**CELE_F44D12.2 – DUF7622 domain-containing protein in Caenorhabditis elegans**

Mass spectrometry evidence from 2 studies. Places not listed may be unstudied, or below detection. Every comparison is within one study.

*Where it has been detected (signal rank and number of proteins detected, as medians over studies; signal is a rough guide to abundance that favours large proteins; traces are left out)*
whole body  no. 2800 of 5000 (2 studies, 2200 to 3400)

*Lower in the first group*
day 5 vs day 1 of adulthood, wild type — whole adult C. elegans worms — 5.6× (n=4)
daf-2(e1370) vs wild type, both at day 15 of adulthood — whole adult C. elegans worms — 2.7× (n=4)